Zea mays SKP1-like protein 1A (ZEAMMB73_Zm00001d049230)

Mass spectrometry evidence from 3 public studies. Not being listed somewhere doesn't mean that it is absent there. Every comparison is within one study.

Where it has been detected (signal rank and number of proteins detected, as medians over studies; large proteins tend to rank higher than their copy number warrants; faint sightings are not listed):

  leaf (Zea mays with Bipolaris maydis) [#390 of 680 (1 study)]
  root [#640 of 960 (1 study)]

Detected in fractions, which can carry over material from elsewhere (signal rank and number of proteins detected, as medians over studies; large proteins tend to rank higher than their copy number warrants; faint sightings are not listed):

  root, soluble fraction [#290 of 1100 (1 study)]